== Mus musculus Coiled-coil domain-containing protein 112 (Ccdc112) [A0AUP1] ==

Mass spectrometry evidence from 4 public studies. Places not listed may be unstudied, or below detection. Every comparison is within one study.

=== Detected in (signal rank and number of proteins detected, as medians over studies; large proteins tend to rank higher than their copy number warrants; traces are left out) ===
- striatum [no. 3200 of 7800 (1 study)]
- spermatogonia [no. 3500 of 5900 (2 studies, 2300 to 4700)]
- spermatocytes [no. 4200 of 7000 (1 study)]
- round spermatids [no. 4700 of 7000 (1 study)]

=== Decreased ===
- liver-specific Uox knockout vs control, in kidney of mice with hepatocyte-specific Uox deletion and control mice: 1.5-fold (n=6)
- round spermatids vs late diplotene spermatocytes, in sorted male germ cells from mouse testis: 2.5-fold (n=3)